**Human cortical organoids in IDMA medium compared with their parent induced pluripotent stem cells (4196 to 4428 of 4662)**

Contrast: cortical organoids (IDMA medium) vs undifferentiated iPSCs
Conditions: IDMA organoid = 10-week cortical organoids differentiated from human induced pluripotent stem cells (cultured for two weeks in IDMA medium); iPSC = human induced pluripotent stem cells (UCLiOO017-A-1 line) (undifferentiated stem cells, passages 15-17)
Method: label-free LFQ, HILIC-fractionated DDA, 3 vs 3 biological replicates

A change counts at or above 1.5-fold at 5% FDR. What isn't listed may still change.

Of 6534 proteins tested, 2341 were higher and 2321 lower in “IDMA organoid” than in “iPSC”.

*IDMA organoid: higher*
UFM1: 1.8×, 3/3 agree; IDI1: 1.8×, 3/3 agree; BCL2L13: 1.8×, 3/3 agree; GABARAPL1: 1.8×, 3/3 agree; UBE4A: 1.8×, 3/3 agree; ATG2B: 1.8×, 3/3 agree; ARF6: 1.8×, 3/3 agree; ZFYVE19: 1.8×, 3/3 agree; ATP5ME: 1.8×, 3/3 agree; CLCN7: 1.8×, 3/3 agree; FIG4: 1.8×, 3/3 agree; SLC25A19: 1.8×, 3/3 agree; PSMD3: 1.8×, 3/3 agree; AP3S1: 1.8×, 3/3 agree; RDH14: 1.8×, 3/3 agree; MCCC1: 1.8×, 3/3 agree; STK11IP: 1.8×, 3/3 agree; GALNS: 1.8×, 3/3 agree; CUL3: 1.8×, 3/3 agree; GPI: 1.8×, 3/3 agree; ABHD10: 1.8×, 3/3 agree; DVL1/DVL1P1: 1.8×, 3/3 agree; CSNK1E: 1.8×, 3/3 agree; CD99: 1.8×, 2/2 agree; AVL9: 1.8×, 3/3 agree.
RAB11B: 1.8×, 3/3 agree; CTSA: 1.8×, 3/3 agree; CHP1: 1.8×, 3/3 agree; AP3M1: 1.8×, 3/3 agree; PGS1: 1.8×, 3/3 agree; BPNT2: 1.8×, 3/3 agree; KHDRBS1: 1.8×, 3/3 agree; SOWAHC: 1.8×, 3/3 agree; PGM1: 1.8×, 3/3 agree; GOLM2: 1.8×, 3/3 agree; RMDN3: 1.8×, 3/3 agree; ALAD: 1.8×, 3/3 agree; RBFA: 1.8×, 3/3 agree; CTCF: 1.8×, 3/3 agree; CNBP: 1.8×, 3/3 agree; RAB23: 1.8×, 3/3 agree; PDF: 1.8×, 3/3 agree; SRM: 1.8×, 3/3 agree; NAGLU: 1.8×, 3/3 agree; PLCD1: 1.8×, 3/3 agree; UBE2M: 1.8×, 3/3 agree; PRKAA1: 1.8×, 3/3 agree; XPO7: 1.8×, 3/3 agree; GPS1: 1.8×, 3/3 agree; NAPA: 1.8×, 3/3 agree.
RPL26L1: 1.8×, 2/2 agree; MAN1A2: 1.8×, 3/3 agree; LRRC40: 1.8×, 3/3 agree; ERGIC3: 1.8×, 3/3 agree; ADH5: 1.8×, 3/3 agree; IPO13: 1.7×, 3/3 agree; PPM1J: 1.7×, 3/3 agree; SPATA33: 1.7×, 3/3 agree; EXOC7: 1.7×, 3/3 agree; TP53BP1: 1.7×, 3/3 agree; MAP4K4: 1.7×, 3/3 agree; EPS15L1: 1.7×, 3/3 agree; GGA1: 1.7×, 3/3 agree; NRM: 1.7×, 3/3 agree; HMOX2: 1.7×, 3/3 agree; NAE1: 1.7×, 3/3 agree; DUSP23: 1.7×, 3/3 agree; RIMS4: 1.7×, 3/3 agree; GLUD1: 1.7×, 3/3 agree; UBR1: 1.7×, 3/3 agree; PPP2R5D: 1.7×, 3/3 agree; PPP1R12C: 1.7×, 3/3 agree; NDUFS2: 1.7×, 3/3 agree; TBPL1: 1.7×, 2/2 agree; FAAP100: 1.7×, 3/3 agree.
CTSD: 1.7×, 3/3 agree; WDR44: 1.7×, 3/3 agree; NONO: 1.7×, 3/3 agree; MRPL18: 1.7×, 3/3 agree; LYRM4: 1.7×, 3/3 agree; EPN1: 1.7×, 3/3 agree; IGBP1: 1.7×, 3/3 agree; ATG4B: 1.7×, 3/3 agree; NDUFB4: 1.7×, 3/3 agree; SFXN5: 1.7×, 3/3 agree; PREP: 1.7×, 3/3 agree; EHBP1: 1.7×, 3/3 agree; PFDN1: 1.7×, 3/3 agree; EIF4A2: 1.7×, 3/3 agree; NSD3: 1.7×, 3/3 agree; ANKFY1: 1.7×, 3/3 agree; ISCA1: 1.7×, 3/3 agree; ACBD3: 1.7×, 3/3 agree; GRHPR: 1.7×, 3/3 agree; ATL2: 1.7×, 3/3 agree; G3BP2: 1.7×, 3/3 agree; M6PR: 1.7×, 3/3 agree; PFKFB2: 1.7×, 3/3 agree; POMK: 1.7×, 3/3 agree; SPR: 1.7×, 3/3 agree.
ZMIZ1: 1.7×, 3/3 agree; TLE5: 1.7×, 3/3 agree; TENM3: 1.7×, 3/3 agree; SACS: 1.7×, 3/3 agree; PPME1: 1.7×, 3/3 agree; FECH: 1.7×, 3/3 agree; NANS: 1.7×, 3/3 agree; VLDLR: 1.7×, 3/3 agree; TOM1: 1.7×, 3/3 agree; TMED8: 1.7×, 3/3 agree; AP3D1: 1.7×, 3/3 agree; TBC1D10A: 1.7×, 3/3 agree; CHMP3: 1.7×, 3/3 agree; FBXO42: 1.7×, 3/3 agree; PTGES2: 1.7×, 3/3 agree; DGKZ: 1.7×, 3/3 agree.

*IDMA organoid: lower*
APTX: 1.8×, 2/2 agree; GPN1: 1.8×, 3/3 agree; NUP160: 1.8×, 3/3 agree; CPOX: 1.8×, 3/3 agree; TFRC: 1.8×, 3/3 agree; CLASRP: 1.8×, 2/2 agree; ZMPSTE24: 1.8×, 3/3 agree; SEPTIN9: 1.8×, 3/3 agree; BSG: 1.8×, 3/3 agree; RPS7: 1.8×, 3/3 agree; ATG2A: 1.8×, 3/3 agree; RCC1L: 1.8×, 3/3 agree; HSD17B4: 1.8×, 3/3 agree; FKBP8: 1.8×, 3/3 agree; CTBP2: 1.8×, 3/3 agree; PPM1B: 1.8×, 3/3 agree; HTATSF1: 1.8×, 3/3 agree; GSN: 1.8×, 3/3 agree; TRIM27: 1.8×, 3/3 agree.
ASL: 1.8×, 3/3 agree; FNTA: 1.8×, 3/3 agree; ABCE1: 1.8×, 3/3 agree; IFT25: 1.8×, 3/3 agree; TEX10: 1.8×, 3/3 agree; BRD2: 1.8×, 3/3 agree; PPP1R8: 1.8×, 3/3 agree; LRWD1: 1.8×, 3/3 agree; PHIP: 1.8×, 3/3 agree; GFPT1: 1.8×, 3/3 agree; TARS2: 1.8×, 3/3 agree; TBRG4: 1.8×, 3/3 agree; BUB3: 1.8×, 3/3 agree; SMARCE1: 1.8×, 3/3 agree; HECTD1: 1.8×, 3/3 agree; IMPDH2: 1.8×, 3/3 agree; RPS18: 1.8×, 3/3 agree; USP39: 1.8×, 3/3 agree; SNX9: 1.8×, 3/3 agree.
MAP4: 1.8×, 3/3 agree; FASN: 1.8×, 3/3 agree; REPS1: 1.8×, 3/3 agree; FLYWCH2: 1.8×, 2/2 agree; DHX15: 1.8×, 3/3 agree; CCAR1: 1.8×, 3/3 agree; SF3B5: 1.8×, 3/3 agree; TFB1M: 1.8×, 3/3 agree; WIZ: 1.8×, 3/3 agree; ARFGEF1: 1.8×, 3/3 agree; POP1: 1.8×, 3/3 agree; RNF220: 1.8×, 3/3 agree; COL6A1: 1.8×, 3/3 agree; GCLM: 1.8×, 3/3 agree; SHPK: 1.8×, 3/3 agree; PRKRIP1: 1.8×, 3/3 agree; RBM39: 1.8×, 3/3 agree; CNOT8: 1.8×, 3/3 agree; RPS23: 1.8×, 3/3 agree.
VPS13A: 1.8×, 3/3 agree; GEMIN4: 1.7×, 3/3 agree; DDX46: 1.7×, 3/3 agree; MAEA: 1.7×, 3/3 agree; MEX3C: 1.7×, 3/3 agree; TMF1: 1.7×, 3/3 agree; LSM8: 1.7×, 3/3 agree; RCN2: 1.7×, 3/3 agree; RPL35: 1.7×, 3/3 agree; THRAP3: 1.7×, 3/3 agree; ADD3: 1.7×, 3/3 agree; PPT1: 1.7×, 3/3 agree; DDX3X: 1.7×, 3/3 agree; SUDS3: 1.7×, 3/3 agree; ARL6IP4: 1.7×, 2/2 agree; RBBP7: 1.7×, 3/3 agree; HCFC1: 1.7×, 3/3 agree; EEF1E1: 1.7×, 3/3 agree; KDM3A: 1.7×, 2/2 agree.
PGM2: 1.7×, 3/3 agree; PBDC1: 1.7×, 3/3 agree; XRCC1: 1.7×, 3/3 agree; MBD3: 1.7×, 3/3 agree; TCEA1: 1.7×, 3/3 agree; ACLY: 1.7×, 3/3 agree; TOR1AIP2: 1.7×, 3/3 agree; TBC1D22A: 1.7×, 3/3 agree; KIAA2013: 1.7×, 3/3 agree; APEH: 1.7×, 3/3 agree; SMARCB1: 1.7×, 3/3 agree; CD276: 1.7×, 3/3 agree; MAGOHB: 1.7×, 3/3 agree; PSMG2: 1.7×, 3/3 agree; YTHDF3: 1.7×, 3/3 agree; UBE2A: 1.7×, 3/3 agree; NCLN: 1.7×, 3/3 agree; GSPT1: 1.7×, 3/3 agree; RNPEP: 1.7×, 3/3 agree.
GUF1: 1.7×, 3/3 agree; POLDIP3: 1.7×, 3/3 agree; EYA3: 1.7×, 3/3 agree; ZMYM3: 1.7×, 3/3 agree; CACYBP: 1.7×, 3/3 agree; NCBP3: 1.7×, 3/3 agree; EIF4A1: 1.7×, 3/3 agree; RPL27A: 1.7×, 3/3 agree; BTAF1: 1.7×, 3/3 agree; DYNC2H1: 1.7×, 3/3 agree; OSTF1: 1.7×, 3/3 agree; ARGLU1: 1.7×, 2/2 agree; LRPPRC: 1.7×, 3/3 agree; EMC7: 1.7×, 3/3 agree; GTF2F2: 1.7×, 3/3 agree; XRCC6: 1.7×, 3/3 agree; NAA15: 1.7×, 3/3 agree; ANP32B: 1.7×, 3/3 agree; TASOR: 1.7×, 3/3 agree.
KCMF1: 1.7×, 3/3 agree; PBXIP1: 1.7×, 3/3 agree; USP32: 1.7×, 3/3 agree.